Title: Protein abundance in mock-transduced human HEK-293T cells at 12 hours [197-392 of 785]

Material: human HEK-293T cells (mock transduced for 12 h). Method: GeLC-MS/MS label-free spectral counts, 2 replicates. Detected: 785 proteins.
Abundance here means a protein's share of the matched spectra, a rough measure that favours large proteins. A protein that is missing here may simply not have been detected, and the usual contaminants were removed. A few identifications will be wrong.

197. RPL35 (Large ribosomal subunit protein uL29)  1200 ppm
198. KPNA2 (Importin subunit alpha-1)  1200 ppm
199. NASP (Nuclear autoantigenic sperm protein)  1200 ppm
200. STOML2 (Stomatin-like protein 2, mitochondrial)  1200 ppm
201. SLC1A5 (Neutral amino acid transporter B(0))  1100 ppm
202. SSBP1 (Single-stranded DNA-binding protein, mitochondrial)  1100 ppm
203. FASN (Fatty acid synthase)  1100 ppm
204. RPL29 (Large ribosomal subunit protein eL29)  1100 ppm
205. RPL10A (Large ribosomal subunit protein uL1)  1100 ppm
206. FLNB (Filamin-B)  1100 ppm
207. KPNB1 (Importin subunit beta-1)  1100 ppm
208. PRKCSH (Glucosidase 2 subunit beta)  1100 ppm
209. XRCC5 (X-ray repair cross-complementing protein 5)  1100 ppm
210. COX4I1 (Cytochrome c oxidase subunit 4 isoform 1, mitochondrial)  1100 ppm
211. ANXA5 (Annexin A5)  1100 ppm
212. CPS1 (Carbamoyl-phosphate synthase [ammonia], mitochondrial)  1100 ppm
213. CLTC (Clathrin heavy chain 1)  1100 ppm
214. SFXN1 (Sideroflexin-1)  1100 ppm
215. SND1 (Staphylococcal nuclease domain-containing protein 1)  1100 ppm
216. MAPRE1 (Microtubule-associated protein RP/EB family member 1)  1100 ppm
217. SF3A3 (Splicing factor 3A subunit 3)  1100 ppm
218. HNRNPL (Heterogeneous nuclear ribonucleoprotein L)  1000 ppm
219. RPLP1 (Large ribosomal subunit protein P1)  1000 ppm
220. RPS10 (Small ribosomal subunit protein eS10)  1000 ppm
221. RPL36 (Large ribosomal subunit protein eL36)  1000 ppm
222. G3BP1 (Ras GTPase-activating protein-binding protein 1)  1000 ppm
223. MCM3 (DNA replication licensing factor MCM3)  1000 ppm
224. LRRC59 (Leucine-rich repeat-containing protein 59)  1000 ppm
225. ACLY (ATP-citrate synthase)  990 ppm
226. KRT18 (Keratin, type I cytoskeletal 18)  990 ppm
227. RPL32 (Large ribosomal subunit protein eL32)  980 ppm
228. TAGLN2 (Transgelin-2)  970 ppm
229. CAPRIN1 (Caprin-1)  970 ppm
230. PSMD6 (26S proteasome non-ATPase regulatory subunit 6)  960 ppm
231. PABPN1 (Polyadenylate-binding protein 2)  960 ppm
232. SNU13 (NHP2-like protein 1)  960 ppm
233. ZC3HAV1 (Zinc finger CCCH-type antiviral protein 1)  960 ppm
234. IGF2BP1 (Insulin-like growth factor 2 mRNA-binding protein 1)  960 ppm
235. RBM14 (RNA-binding protein 14)  950 ppm
236. ANP32A (Acidic leucine-rich nuclear phosphoprotein 32 family member A)  940 ppm
237. CSDE1 (Cold shock domain-containing protein E1)  940 ppm
238. PSME3 (Proteasome activator complex subunit 3)  940 ppm
239. UBXN1 (UBX domain-containing protein 1)  930 ppm
240. SNRPD3 (Small nuclear ribonucleoprotein Sm D3)  920 ppm
241. RBM8A (RNA-binding protein 8A)  910 ppm
242. CTNNA1 (Catenin alpha-1)  910 ppm
243. FEN1 (Flap endonuclease 1)  910 ppm
244. DBN1 (Drebrin)  910 ppm
245. IRS4 (Insulin receptor substrate 4)  900 ppm
246. EIF3C (Eukaryotic translation initiation factor 3 subunit C)  900 ppm
247. KIF5B (Kinesin-1 heavy chain)  890 ppm
248. RPS16 (Small ribosomal subunit protein uS9)  880 ppm
249. ATIC (Bifunctional purine biosynthesis protein ATIC)  880 ppm
250. KARS1 (Lysine--tRNA ligase)  870 ppm
251. PRKDC (DNA-dependent protein kinase catalytic subunit)  870 ppm
252. CCT6A (T-complex protein 1 subunit zeta)  870 ppm
253. EIF2S1 (Eukaryotic translation initiation factor 2 subunit 1)  870 ppm
254. PCBP2 (Poly(rC)-binding protein 2)  860 ppm
255. ATXN2L (Ataxin-2-like protein)  860 ppm
256. HTATSF1 (17S U2 SnRNP complex component HTATSF1)  860 ppm
257. SHMT2 (Serine hydroxymethyltransferase, mitochondrial)  860 ppm
258. TBCA (Tubulin-specific chaperone A)  860 ppm
259. GPHN (Gephyrin)  850 ppm
260. RANGAP1 (Ran GTPase-activating protein 1)  850 ppm
261. DDX21 (Nucleolar RNA helicase 2)  850 ppm
262. DDX3X (ATP-dependent RNA helicase DDX3X)  850 ppm
263. PARK7 (Parkinson disease protein 7)  840 ppm
264. APEX1 (DNA repair nuclease/redox regulator APEX1)  840 ppm
265. TFRC (Transferrin receptor protein 1)  840 ppm
266. GLUL (Glutamine synthetase)  840 ppm
267. RPS25 (Small ribosomal subunit protein eS25)  840 ppm
268. H1-3 (Histone H1.3)  840 ppm
269. MAPK1 (Mitogen-activated protein kinase 1)  830 ppm
270. RRP1 (Ribosomal RNA processing protein 1 homolog A)  830 ppm
271. CLIC1 (Chloride intracellular channel protein 1)  830 ppm
272. CPSF6 (Cleavage and polyadenylation specificity factor subunit 6)  830 ppm
273. APRT (Adenine phosphoribosyltransferase)  830 ppm
274. NME2 (Nucleoside diphosphate kinase B)  830 ppm
275. RUVBL1 (RuvB-like 1)  820 ppm
276. ALYREF (THO complex subunit 4)  810 ppm
277. RPS3 (Small ribosomal subunit protein uS3)  810 ppm
278. HSPA4L (Heat shock 70 kDa protein 4L)  800 ppm
279. EIF4B (Eukaryotic translation initiation factor 4B)  800 ppm
280. DLD (Dihydrolipoyl dehydrogenase, mitochondrial)  800 ppm
281. RPS27 (Small ribosomal subunit protein eS27)  800 ppm
282. PLEC (Plectin)  800 ppm
283. MYL6 (Myosin light polypeptide 6)  790 ppm
284. SMC3 (Structural maintenance of chromosomes protein 3)  790 ppm
285. FKBP10 (Peptidyl-prolyl cis-trans isomerase FKBP10)  790 ppm
286. CHD4 (Chromodomain-helicase-DNA-binding protein 4)  790 ppm
287. TOMM34 (Mitochondrial import receptor subunit TOM34)  780 ppm
288. TCP1 (T-complex protein 1 subunit alpha)  780 ppm
289. COPS3 (COP9 signalosome complex subunit 3)  780 ppm
290. PDCD6IP (Programmed cell death 6-interacting protein)  780 ppm
291. RPL18A (Large ribosomal subunit protein eL20)  770 ppm
292. SCAMP3 (Secretory carrier-associated membrane protein 3)  770 ppm
293. EDC4 (Enhancer of mRNA-decapping protein 4)  770 ppm
294. H1-10 (Histone H1.10)  760 ppm
295. NUP153 (Nuclear pore complex protein Nup153)  760 ppm
296. ALDOC (Fructose-bisphosphate aldolase C)  760 ppm
297. EMD (Emerin)  760 ppm
298. UBE2M (NEDD8-conjugating enzyme Ubc12)  760 ppm
299. RBBP7 (Histone-binding protein RBBP7)  750 ppm
300. PRRC2A (Protein PRRC2A)  750 ppm
301. RPL28 (Large ribosomal subunit protein eL28)  750 ppm
302. SRP14 (Signal recognition particle 14 kDa protein)  740 ppm
303. SRSF9 (Serine/arginine-rich splicing factor 9)  740 ppm
304. PEBP1 (Phosphatidylethanolamine-binding protein 1)  740 ppm
305. SNRNP70 (U1 small nuclear ribonucleoprotein 70 kDa)  740 ppm
306. CHORDC1 (Cysteine and histidine-rich domain-containing protein 1)  740 ppm
307. ILF2 (Interleukin enhancer-binding factor 2)  740 ppm
308. HPRT1 (Hypoxanthine-guanine phosphoribosyltransferase)  740 ppm
309. RBM4 (RNA-binding protein 4)  740 ppm
310. RDX (Radixin)  730 ppm
311. DBNL (Drebrin-like protein)  730 ppm
312. HSPA4 (Heat shock 70 kDa protein 4)  730 ppm
313. SUGT1 (Protein SGT1 homolog)  730 ppm
314. KRT8 (Keratin, type II cytoskeletal 8)  720 ppm
315. CSE1L (Exportin-2)  720 ppm
316. AIP (AH receptor-interacting protein)  720 ppm
317. MCM2 (DNA replication licensing factor MCM2)  720 ppm
318. CSTF2 (Cleavage stimulation factor subunit 2)  710 ppm
319. EIF3H (Eukaryotic translation initiation factor 3 subunit H)  710 ppm
320. STRAP (Serine-threonine kinase receptor-associated protein)  710 ppm
321. MPST (3-mercaptopyruvate sulfurtransferase)  710 ppm
322. TCERG1 (Transcription elongation regulator 1)  710 ppm
323. HCFC1 (Host cell factor 1)  710 ppm
324. PDLIM1 (PDZ and LIM domain protein 1)  700 ppm
325. TIMM44 (Mitochondrial import inner membrane translocase subunit TIM44)  700 ppm
326. RPL27A (Large ribosomal subunit protein uL15)  700 ppm
327. SNRPA1 (U2 small nuclear ribonucleoprotein A')  690 ppm
328. UBA2 (SUMO-activating enzyme subunit 2)  690 ppm
329. FTSJ3 (pre-rRNA 2'-O-ribose RNA methyltransferase FTSJ3)  680 ppm
330. PABPC1 (Polyadenylate-binding protein 1)  680 ppm
331. EIF3G (Eukaryotic translation initiation factor 3 subunit G)  680 ppm
332. ZYX (Zyxin)  680 ppm
333. HDLBP (Vigilin)  680 ppm
334. GLO1 (Lactoylglutathione lyase)  670 ppm
335. FKBP4 (Peptidyl-prolyl cis-trans isomerase FKBP4)  670 ppm
336. NPM3 (Nucleoplasmin-3)  670 ppm
337. GDI1 (Rab GDP dissociation inhibitor alpha)  660 ppm
338. WARS1 (Tryptophan--tRNA ligase, cytoplasmic)  660 ppm
339. HDGF (Hepatoma-derived growth factor)  660 ppm
340. SARNP (SAP domain-containing ribonucleoprotein)  660 ppm
341. U2AF1 (Splicing factor U2AF 35 kDa subunit)  650 ppm
342. MCM6 (DNA replication licensing factor MCM6)  650 ppm
343. RPS18 (Small ribosomal subunit protein uS13)  650 ppm
344. PSMA6 (Proteasome subunit alpha type-6)  650 ppm
345. RSL1D1 (Ribosomal L1 domain-containing protein 1)  640 ppm
346. LMNB1 (Lamin-B1)  640 ppm
347. BCLAF1 (Bcl-2-associated transcription factor 1)  640 ppm
348. DNAJC8 (DnaJ homolog subfamily C member 8)  630 ppm
349. HMGB3 (High mobility group protein B3)  630 ppm
350. SEC22B (Vesicle-trafficking protein SEC22b)  630 ppm
351. CDC42 (Cell division control protein 42 homolog)  630 ppm
352. SSB (Lupus La protein)  630 ppm
353. TUFM (Elongation factor Tu, mitochondrial)  620 ppm
354. AMPD2 (AMP deaminase 2)  620 ppm
355. RBBP4 (Histone-binding protein RBBP4)  620 ppm
356. PPM1G (Protein phosphatase 1G)  620 ppm
357. HIGD1A (HIG1 domain family member 1A, mitochondrial)  620 ppm
358. TARDBP (TAR DNA-binding protein 43)  610 ppm
359. MSN (Moesin)  600 ppm
360. MDH1 (Malate dehydrogenase, cytoplasmic)  600 ppm
361. RPL31 (Large ribosomal subunit protein eL31)  600 ppm
362. DNAJB1 (DnaJ homolog subfamily B member 1)  590 ppm
363. KCTD12 (BTB/POZ domain-containing protein KCTD12)  590 ppm
364. NXF1 (Nuclear RNA export factor 1)  590 ppm
365. ACAT1 (Acetyl-CoA acetyltransferase, mitochondrial)  590 ppm
366. RPS2 (Small ribosomal subunit protein uS5)  590 ppm
367. TARS1 (Threonine--tRNA ligase 1, cytoplasmic)  580 ppm
368. RPL9 (Large ribosomal subunit protein uL6)  580 ppm
369. ELAVL1 (ELAV-like protein 1)  560 ppm
370. XPO1 (Exportin-1)  560 ppm
371. RPS21 (Small ribosomal subunit protein eS21)  560 ppm
372. ACAT2 (Acetyl-CoA acetyltransferase, cytosolic)  560 ppm
373. PDHB (Pyruvate dehydrogenase E1 component subunit beta, mitochondrial)  560 ppm
374. PSMA5 (Proteasome subunit alpha type-5)  550 ppm
375. SPTAN1 (Spectrin alpha chain, non-erythrocytic 1)  550 ppm
376. ACTR3 (Actin-related protein 3)  550 ppm
377. FAF2 (FAS-associated factor 2)  550 ppm
378. PTGES3 (Prostaglandin E synthase 3)  550 ppm
379. SOD1 (Superoxide dismutase [Cu-Zn])  550 ppm
380. CYCS (Cytochrome c)  540 ppm
381. SERBP1 (Plasminogen activator inhibitor 1 RNA-binding protein)  540 ppm
382. ADRM1 (Proteasomal ubiquitin receptor ADRM1)  540 ppm
383. PSMC3 (26S proteasome regulatory subunit 6A)  540 ppm
384. CROCC (Rootletin)  530 ppm
385. EXOSC6 (Exosome complex component MTR3)  530 ppm
386. IPO5 (Importin-5)  530 ppm
387. RBM25 (RNA-binding protein 25)  530 ppm
388. MDC1 (Mediator of DNA damage checkpoint protein 1)  530 ppm
389. RPS4X (Small ribosomal subunit protein eS4, X isoform)  530 ppm
390. SH3GL1 (Endophilin-A2)  520 ppm
391. GSTP1 (Glutathione S-transferase P)  520 ppm
392. HSPE1 (10 kDa heat shock protein, mitochondrial)  520 ppm